**Htra3 (Serine protease HTRA3) in Mus musculus**

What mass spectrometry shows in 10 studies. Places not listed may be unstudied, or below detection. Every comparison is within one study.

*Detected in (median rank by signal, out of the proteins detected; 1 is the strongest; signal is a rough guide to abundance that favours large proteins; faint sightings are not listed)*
- nucleus pulposus | no. 800 of 4300 (1 study)
- aorta | no. 1300 of 4000 (2 studies, 910 to 1700)
- lung fibroblasts | no. 2000 of 7100 (1 study)
- thoracic aorta | no. 2300 of 7900 (1 study)
- femur | no. 2600 of 6200 (1 study)
- pelvis | no. 2700 of 6100 (1 study)
- subcutaneous white adipose tissue | no. 3200 of 6100 (1 study)
- forearm bone | no. 3900 of 6400 (1 study)
- peritoneal macrophages | no. 4700 of 6800 (1 study)
- gonadal white adipocytes | no. 5100 of 7600 (1 study)
- visceral adipose tissue | no. 5600 of 8700 (1 study)
- subcutaneous adipose tissue | no. 6000 of 8700 (1 study)

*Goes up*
- angiotensin II infusion vs no angiotensin II, in control mice, in whole aorta of Srf-floxed mice treated with tamoxifen: 1.6× (n=6)

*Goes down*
- 32 °C vs 37 °C, both in 350 mOsm/l medium, in quiescent primary lung fibroblasts from mice, grown to confluence in culture: 1.4× (n=2)